## HECTD3 Uncharacterized protein in Gallus gallus

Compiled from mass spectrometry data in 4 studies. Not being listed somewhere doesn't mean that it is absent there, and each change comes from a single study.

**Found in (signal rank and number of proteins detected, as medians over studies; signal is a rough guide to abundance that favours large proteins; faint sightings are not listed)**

DT40 cells: rank 2900 of 6100 (1 study)
bursa of Fabricius (Gallus gallus with Reticuloendotheliosis virus): rank 3000 of 5600 (1 study)
liver: rank 3000 of 5300 (1 study)
chondrogenic micromass culture: rank 4100 of 5900 (1 study)

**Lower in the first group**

chondrogenic micromass cultures from chicken embryonic limb bud chondroprogenitor cells | day 6 vs day 1 of chondrogenic culture | 1.5x (n=3)